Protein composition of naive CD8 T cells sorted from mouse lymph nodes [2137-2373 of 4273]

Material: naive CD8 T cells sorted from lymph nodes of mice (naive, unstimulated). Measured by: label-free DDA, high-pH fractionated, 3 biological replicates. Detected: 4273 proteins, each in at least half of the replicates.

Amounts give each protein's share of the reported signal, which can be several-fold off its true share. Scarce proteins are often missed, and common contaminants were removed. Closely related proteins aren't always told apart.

| rank | gene name | protein | abundance (ppm) |
| --- | --- | --- | --- |
| 2137 | Cd48 | CD48 antigen | 31 |
| 2138 | B2m | Beta-2-microglobulin | 31 |
| 2139 | Chlsn | Cholesin | 31 |
| 2140 | Rbm42 | RNA-binding protein 42 | 31 |
| 2141 | Armc10 | Armadillo repeat-containing protein 10 | 31 |
| 2142 | Rplp1 | Large ribosomal subunit protein P1 | 31 |
| 2143 | Luc7l | Putative RNA-binding protein Luc7-like 1 | 31 |
| 2144 | Ints9 | Integrator complex subunit 9 | 31 |
| 2145 | Gmpr2 | GMP reductase 2 | 31 |
| 2146 | Eif2b3 | Translation initiation factor eIF2B subunit gamma | 31 |
| 2147 | Arl6ip4 | ADP-ribosylation factor-like protein 6-interacting protein 4 | 31 |
| 2148 | Tma16 | Translation machinery-associated protein 16 | 31 |
| 2149 | Nedd8 | Ubiquitin-like protein NEDD8 | 31 |
| 2150 | Acy1 | Aminoacylase-1 | 30 |
| 2151 | Dcaf8 | DDB1- and CUL4-associated factor 8 | 30 |
| 2152 | Agap2 | Arf-GAP with GTPase, ANK repeat and PH domain-containing protein 2 | 30 |
| 2153 | Tmem214 | Transmembrane protein 214 | 30 |
| 2154 | Ccnt1 | Cyclin-T1 | 30 |
| 2155 | Wdr77 | Methylosome protein WDR77 | 30 |
| 2156 | Ubxn1 | UBX domain-containing protein 1 | 30 |
| 2157 | Rragc | Ras-related GTP-binding protein C | 30 |
| 2158 | Cd2 | T-cell surface antigen CD2 | 30 |
| 2159 | Helb | DNA helicase B | 30 |
| 2160 | Pus7l | Pseudouridylate synthase PUS7L | 30 |
| 2161 | Pgls | 6-phosphogluconolactonase | 30 |
| 2162 | Xpnpep1 | Xaa-Pro aminopeptidase 1 | 30 |
| 2163 | Nup35 | Nucleoporin NUP35 | 30 |
| 2164 | Slc25a13 | Electrogenic aspartate/glutamate antiporter SLC25A13, mitochondrial | 30 |
| 2165 | Cxxc1 | CXXC-type zinc finger protein 1 | 30 |
| 2166 | Ndc1 | Nucleoporin NDC1 | 30 |
| 2167 | Lman1 | Protein ERGIC-53 | 30 |
| 2168 | Uimc1 | BRCA1-A complex subunit RAP80 | 30 |
| 2169 | Plekha2 | Pleckstrin homology domain-containing family A member 2 | 30 |
| 2170 | Exosc9 | Exosome complex component RRP45 | 30 |
| 2171 | Arhgap27 | Rho GTPase-activating protein 27 | 30 |
| 2172 | Cd84 | SLAM family member 5 | 30 |
| 2173 | Abcf3 | ATP-binding cassette sub-family F member 3 | 30 |
| 2174 | Pdcl3 | Phosducin-like protein 3 | 30 |
| 2175 | Vezf1 | Vascular endothelial zinc finger 1 | 30 |
| 2176 | Nol12 | Nucleolar protein 12 | 30 |
| 2177 | Lsg1 | Large subunit GTPase 1 homolog | 30 |
| 2178 | Dguok | Deoxyguanosine kinase, mitochondrial | 30 |
| 2179 | Nmd3 | 60S ribosomal export protein NMD3 | 30 |
| 2180 | Taf7 | Transcription initiation factor TFIID subunit 7 | 30 |
| 2181 | Rbm34 | RNA-binding protein 34 | 30 |
| 2182 | Faah | Fatty-acid amide hydrolase 1 | 30 |
| 2183 | Nop53 | Ribosome biogenesis protein NOP53 | 30 |
| 2184 | Noc3l | Nucleolar complex protein 3 homolog | 30 |
| 2185 | Wdr76 | WD repeat-containing protein 76 | 30 |
| 2186 | Ccdc9 | Coiled-coil domain-containing protein 9 | 30 |
| 2187 | Mettl1 | tRNA (guanine-N(7)-)-methyltransferase | 30 |
| 2188 | Adgre5 | Adhesion G protein-coupled receptor E5 | 30 |
| 2189 | Nob1 | RNA-binding protein NOB1 | 30 |
| 2190 | Spin1 | Spindlin-1 | 30 |
| 2191 | Pop1 | Processing of precursor 1, ribonuclease P/MRP family, (S. cerevisiae) | 29 |
| 2192 | Znf830 | Zinc finger protein 830 | 29 |
| 2193 | Pigt | GPI-anchor transamidase component PIGT | 29 |
| 2194 | Pld3 | 5'-3' exonuclease PLD3 | 29 |
| 2195 | Gtf3c4 | General transcription factor 3C polypeptide 4 | 29 |
| 2196 | Psmd8 | 26S proteasome non-ATPase regulatory subunit 8 | 29 |
| 2197 | Clasp2 | CLIP-associating protein 2 | 29 |
| 2198 | Utp23 | rRNA-processing protein UTP23 homolog | 29 |
| 2199 | Gatad2b | Transcriptional repressor p66-beta | 29 |
| 2200 | Ecpas | Proteasome adapter and scaffold protein ECM29 | 29 |
| 2201 | Btf3l4 | Transcription factor BTF3 homolog 4 | 29 |
| 2202 | Spcs2 | Signal peptidase complex subunit 2 | 29 |
| 2203 | Grhpr | Glyoxylate reductase/hydroxypyruvate reductase | 29 |
| 2204 | Scfd1 | Sec1 family domain-containing protein 1 | 29 |
| 2205 | Cdk17 | Cyclin-dependent kinase 17 | 29 |
| 2206 | Rsrc1 | Serine/Arginine-related protein 53 | 29 |
| 2207 | Pstpip1 | Proline-serine-threonine phosphatase-interacting protein 1 | 29 |
| 2208 | Mrps22 | Small ribosomal subunit protein mS22 | 29 |
| 2209 | Ddx50 | ATP-dependent RNA helicase DDX50 | 29 |
| 2210 | Ncstn | Nicastrin | 29 |
| 2211 | Vps25 | Vacuolar protein-sorting-associated protein 25 | 29 |
| 2212 | Mrpl1 | Large ribosomal subunit protein uL1m | 29 |
| 2213 | Camk2g | Calcium/calmodulin-dependent protein kinase type II subunit gamma | 29 |
| 2214 | Dnajb6 | DnaJ homolog subfamily B member 6 | 29 |
| 2215 | Ogfr | Opioid growth factor receptor | 29 |
| 2216 | Pik3r4 | Phosphoinositide 3-kinase regulatory subunit 4 | 29 |
| 2217 | Ctsb | Cathepsin B | 29 |
| 2218 | Rala | Ras-related protein Ral-A | 29 |
| 2219 | Cpox | Oxygen-dependent coproporphyrinogen-III oxidase, mitochondrial | 29 |
| 2220 | Gpkow | G-patch domain and KOW motifs-containing protein | 29 |
| 2221 | Cactin | Splicing factor Cactin | 29 |
| 2222 | Stx5 | Syntaxin-5 | 29 |
| 2223 | Txnrd2 | Thioredoxin reductase 2, mitochondrial | 29 |
| 2224 | Tut4 | Terminal uridylyltransferase 4 | 28 |
| 2225 | Mob1a/Mob1b | MOB kinase activator 1A | 28 |
| 2226 | Atg5 | Autophagy protein 5 | 28 |
| 2227 | Prkab1 | 5'-AMP-activated protein kinase subunit beta-1 | 28 |
| 2228 | Araf | Serine/threonine-protein kinase A-Raf | 28 |
| 2229 | Cggbp1 | CGG triplet repeat-binding protein 1 | 28 |
| 2230 | Ndufa12 | NADH dehydrogenase [ubiquinone] 1 alpha subcomplex subunit 12 | 28 |
| 2231 | Dhx37 | DEAH (Asp-Glu-Ala-His) box polypeptide 37 | 28 |
| 2232 | Dad1 | Dolichyl-diphosphooligosaccharide--protein glycosyltransferase subunit DAD1 | 28 |
| 2233 | Pdpr | Pyruvate dehydrogenase phosphatase regulatory subunit, mitochondrial | 28 |
| 2234 | Hdhd5 | Haloacid dehalogenase-like hydrolase domain-containing 5 | 28 |
| 2235 | Gyg1 | Glycogenin-1 | 28 |
| 2236 | Hltf | Helicase-like transcription factor | 28 |
| 2237 | Cd82 | CD82 antigen | 28 |
| 2238 | Spcs1 | Signal peptidase complex subunit 1 | 28 |
| 2239 | Gripap1 | GRIP1-associated protein 1 | 28 |
| 2240 | Smpd4 | Sphingomyelin phosphodiesterase 4 | 28 |
| 2241 | Msra | Mitochondrial peptide methionine sulfoxide reductase | 28 |
| 2242 | Ints4 | Integrator complex subunit 4 | 28 |
| 2243 | Prkdc | DNA-dependent protein kinase catalytic subunit | 28 |
| 2244 | Anapc1 | Anaphase-promoting complex subunit 1 | 28 |
| 2245 | Dph5 | Diphthine methyl ester synthase | 28 |
| 2246 | Efl1 | Elongation factor-like GTPase 1 | 28 |
| 2247 | Manf | Mesencephalic astrocyte-derived neurotrophic factor | 28 |
| 2248 | Sp2 | Transcription factor Sp2 | 28 |
| 2249 | Trim65 | E3 ubiquitin-protein ligase TRIM65 | 28 |
| 2250 | Myef2 | Myelin expression factor 2 | 28 |
| 2251 | Gsk3b | Glycogen synthase kinase-3 beta | 28 |
| 2252 | Xrcc1 | DNA repair protein XRCC1 | 28 |
| 2253 | Fnbp4 | Formin-binding protein 4 | 28 |
| 2254 | Rhof | Rho-related GTP-binding protein RhoF | 28 |
| 2255 | Vps52 | Vacuolar protein sorting-associated protein 52 homolog | 28 |
| 2256 | Imp4 | U3 small nucleolar ribonucleoprotein protein IMP4 | 28 |
| 2257 | Ipo4 | Importin-4 | 28 |
| 2258 | Rcor1 | REST corepressor 1 | 28 |
| 2259 | Iws1 | Protein IWS1 homolog | 28 |
| 2260 | Stxbp3 | Syntaxin-binding protein 3 | 28 |
| 2261 | Zc3h4 | Zinc finger CCCH domain-containing protein 4 | 28 |
| 2262 | Ahcyl1 | S-adenosylhomocysteine hydrolase-like protein 1 | 28 |
| 2263 | Rhot2 | Mitochondrial Rho GTPase 2 | 28 |
| 2264 | Pgam5 | Serine/threonine-protein phosphatase PGAM5, mitochondrial | 28 |
| 2265 | Kin | DNA/RNA-binding protein KIN17 | 28 |
| 2266 | Btaf1 | B-TFIID TATA-box binding protein associated factor 1 | 28 |
| 2267 | Ino80 | Chromatin-remodeling ATPase INO80 | 28 |
| 2268 | Gbf1 | Golgi-specific brefeldin A-resistance guanine nucleotide exchange factor 1 | 27 |
| 2269 | Usp8 | Ubiquitin carboxyl-terminal hydrolase 8 | 27 |
| 2270 | Nceh1 | Neutral cholesterol ester hydrolase 1 | 27 |
| 2271 | Pecam1 | Platelet endothelial cell adhesion molecule | 27 |
| 2272 | Gsk3a | Glycogen synthase kinase-3 alpha | 27 |
| 2273 | Timm50 | Mitochondrial import inner membrane translocase subunit TIM50 | 27 |
| 2274 | Pogz | Pogo transposable element with ZNF domain | 27 |
| 2275 | Mcm3ap | Germinal-center associated nuclear protein | 27 |
| 2276 | Alkbh5 | RNA demethylase ALKBH5 | 27 |
| 2277 | Atp1b1 | Sodium/potassium-transporting ATPase subunit beta-1 | 27 |
| 2278 | Supv3l1 | ATP-dependent RNA helicase SUPV3L1, mitochondrial | 27 |
| 2279 | Map7d1 | MAP7 domain-containing protein 1 | 27 |
| 2280 | Ubxn4 | UBX domain-containing protein 4 | 27 |
| 2281 | Setdb1 | Histone-lysine N-methyltransferase SETDB1 | 27 |
| 2282 | Riok1 | Serine/threonine-protein kinase RIO1 | 27 |
| 2283 | Brd3 | Bromodomain-containing protein 3 | 27 |
| 2284 | Ampd2 | AMP deaminase 2 | 27 |
| 2285 | Tmod3 | Tropomodulin-3 | 27 |
| 2286 | Gne | Bifunctional UDP-N-acetylglucosamine 2-epimerase/N-acetylmannosamine kinase | 27 |
| 2287 | Ppm1b | Protein phosphatase 1B | 27 |
| 2288 | Srcap | Snf2-related CREBBP activator protein | 27 |
| 2289 | Atad2b | ATPase family, AAA domain containing 2B | 27 |
| 2290 | Daxx | Death domain-associated protein 6 | 27 |
| 2291 | Fundc2 | FUN14 domain-containing protein 2 | 27 |
| 2292 | Ranbp9 | Ran-binding protein 9 | 27 |
| 2293 | Mtmr12 | Myotubularin-related protein 12 | 27 |
| 2294 | Cops6 | COP9 signalosome complex subunit 6 | 27 |
| 2295 | Nup37 | Nucleoporin Nup37 | 27 |
| 2296 | Dtymk | Thymidylate kinase | 27 |
| 2297 | Smap2 | Stromal membrane-associated protein 2 | 27 |
| 2298 | Elf1 | ETS-related transcription factor Elf-1 | 27 |
| 2299 | Pabpc4 | Polyadenylate-binding protein | 27 |
| 2300 | Banf1 | Barrier-to-autointegration factor | 27 |
| 2301 | Naa50 | N-alpha-acetyltransferase 50 | 27 |
| 2302 | Gar1 | H/ACA ribonucleoprotein complex subunit 1 | 27 |
| 2303 | Sema4a | Semaphorin-4A | 27 |
| 2304 | Lrch3 | DISP complex protein LRCH3 | 27 |
| 2305 | Lsm4 | U6 snRNA-associated Sm-like protein LSm4 | 27 |
| 2306 | Eipr1 | EARP and GARP complex-interacting protein 1 | 27 |
| 2307 | Dynll1 | Dynein light chain 1, cytoplasmic | 27 |
| 2308 | Polr2g | DNA-directed RNA polymerase II subunit RPB7 | 27 |
| 2309 | Znf592 | Zinc finger protein 592 | 27 |
| 2310 | Ddx55 | ATP-dependent RNA helicase DDX55 | 26 |
| 2311 | Stxbp5 | Syntaxin-binding protein 5 | 26 |
| 2312 | Nelfa | Negative elongation factor A | 26 |
| 2313 | Pcf11 | Pre-mRNA cleavage complex 2 protein Pcf11 | 26 |
| 2314 | Ddx41 | Probable ATP-dependent RNA helicase DDX41 | 26 |
| 2315 | Bcl7b | B-cell CLL/lymphoma 7 protein family member B | 26 |
| 2316 | Eif1 | Eukaryotic translation initiation factor 1 | 26 |
| 2317 | Smap1 | Stromal membrane-associated protein 1 | 26 |
| 2318 | Hnrnph3 | Heterogeneous nuclear ribonucleoprotein H3 | 26 |
| 2319 | Glo1 | Lactoylglutathione lyase | 26 |
| 2320 | Klhdc4 | Kelch domain-containing protein 4 | 26 |
| 2321 | Dennd4c | DENN domain-containing protein 4C | 26 |
| 2322 | Dtd1 | D-aminoacyl-tRNA deacylase 1 | 26 |
| 2323 | Mms19 | MMS19 nucleotide excision repair protein homolog | 26 |
| 2324 | Gnpda1 | Glucosamine-6-phosphate deaminase 1 | 26 |
| 2325 | Gtf3c3 | General transcription factor IIIC, polypeptide 3 | 26 |
| 2326 | Scly | Selenocysteine lyase | 26 |
| 2327 | Tut1 | Speckle targeted PIP5K1A-regulated poly(A) polymerase | 26 |
| 2328 | Actr1b | Beta-centractin | 26 |
| 2329 | Mtif2 | Translation initiation factor IF-2, mitochondrial | 26 |
| 2330 | Hagh | Hydroxyacylglutathione hydrolase, mitochondrial | 26 |
| 2331 | Jade2 | E3 ubiquitin-protein ligase Jade-2 | 26 |
| 2332 | Nup43 | Nucleoporin Nup43 | 26 |
| 2333 | Strn4 | Striatin-4 | 26 |
| 2334 | Aldh3a2 | Aldehyde dehydrogenase family 3 member A2 | 26 |
| 2335 | Klc1 | Kinesin light chain 1 | 26 |
| 2336 | Rad23a | UV excision repair protein RAD23 homolog A | 26 |
| 2337 | Rab3gap1 | Rab3 GTPase-activating protein catalytic subunit | 26 |
| 2338 | Men1 | Menin | 26 |
| 2339 | Galnt2 | Polypeptide N-acetylgalactosaminyltransferase 2 | 26 |
| 2340 | Dhcr7 | 7-dehydrocholesterol reductase | 26 |
| 2341 | Trac | T-cell receptor alpha chain constant | 26 |
| 2342 | Thoc6 | THO complex subunit 6 homolog | 26 |
| 2343 | Ogfod1 | Prolyl 3-hydroxylase OGFOD1 | 26 |
| 2344 | Vac14 | Protein VAC14 homolog | 26 |
| 2345 | Rel | Proto-oncogene c-Rel | 26 |
| 2346 | Rabgap1 | Rab GTPase-activating protein 1 | 26 |
| 2347 | Arf6 | ADP-ribosylation factor 6 | 26 |
| 2348 | Atad1 | Outer mitochondrial transmembrane helix translocase | 26 |
| 2349 | Kif21b | Kinesin-like protein KIF21B | 26 |
| 2350 | Armt1 | Damage-control phosphatase ARMT1 | 25 |
| 2351 | Nudt21 | Cleavage and polyadenylation specificity factor subunit 5 | 25 |
| 2352 | Ufm1 | Ubiquitin-fold modifier 1 | 25 |
| 2353 | Sh3gl1 | Endophilin-A2 | 25 |
| 2354 | Csnk1a1 | Casein kinase I isoform alpha | 25 |
| 2355 | Etnk1 | Ethanolamine kinase 1 | 25 |
| 2356 | Cdk12 | Cyclin-dependent kinase 12 | 25 |
| 2357 | Il4i1 | L-amino-acid oxidase | 25 |
| 2358 | Gps1 | COP9 signalosome complex subunit 1 | 25 |
| 2359 | Polb | DNA polymerase beta | 25 |
| 2360 | Necap2 | Adaptin ear-binding coat-associated protein 2 | 25 |
| 2361 | Ttc33 | Tetratricopeptide repeat protein 33 | 25 |
| 2362 | Hspbp1 | Hsp70-binding protein 1 | 25 |
| 2363 | Mpdu1 | Mannose-P-dolichol utilization defect 1 protein | 25 |
| 2364 | Dnttip1 | Deoxynucleotidyltransferase terminal-interacting protein 1 | 25 |
| 2365 | Tars2 | Threonine--tRNA ligase, mitochondrial | 25 |
| 2366 | Ikbkg | NF-kappa-B essential modulator | 25 |
| 2367 | Tubgcp2 | Gamma-tubulin complex component 2 | 25 |
| 2368 | Fam133b | Protein FAM133B | 25 |
| 2369 | Aup1 | Lipid droplet-regulating VLDL assembly factor AUP1 | 25 |
| 2370 | Map1s | Microtubule-associated protein 1S | 25 |
| 2371 | Them6 | Protein THEM6 | 25 |
| 2372 | Idi1 | Isopentenyl-diphosphate Delta-isomerase 1 | 25 |
| 2373 | Ptcd3 | Small ribosomal subunit protein mS39 | 25 |